9,12,13-TriHOME

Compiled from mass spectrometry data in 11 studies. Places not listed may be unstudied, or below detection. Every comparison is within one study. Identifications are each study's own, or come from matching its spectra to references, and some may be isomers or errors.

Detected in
* blood plasma (Homo sapiens)	3 studies
* corpus luteum (Bos taurus)	1 study
* umbilical cord blood plasma (Homo sapiens)	1 study
* saliva (Homo sapiens)	1 study
* feces (Homo sapiens)	1 study
* left lung (Macaca mulatta)	1 study
* right lung (Macaca mulatta)	1 study
* trachea (Macaca mulatta)	1 study
* adipose tissue (Mus musculus)	1 study
* blood plasma (Mus musculus)	1 study
* adipose tissue (Ovis aries)	1 study